# Ribosomal-ubiquitin protein RPL40 (TGGT1_289750) in Toxoplasma gondii

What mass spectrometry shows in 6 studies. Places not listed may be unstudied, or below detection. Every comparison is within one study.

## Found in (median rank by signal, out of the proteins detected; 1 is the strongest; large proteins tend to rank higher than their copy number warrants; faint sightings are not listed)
* tachyzoites — #210 of 4400 (3 studies, 76 to 510)

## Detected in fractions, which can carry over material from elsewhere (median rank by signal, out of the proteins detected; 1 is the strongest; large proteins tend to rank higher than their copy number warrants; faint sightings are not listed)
* tachyzoites, cytoskeleton — #51 of 980 (1 study)
* tachyzoites, secreted proteins — #160 of 610 (1 study)

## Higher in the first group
* Toxoplasma gondii infection vs uninfected, in cultured human cells: quantified only in infected (n=6)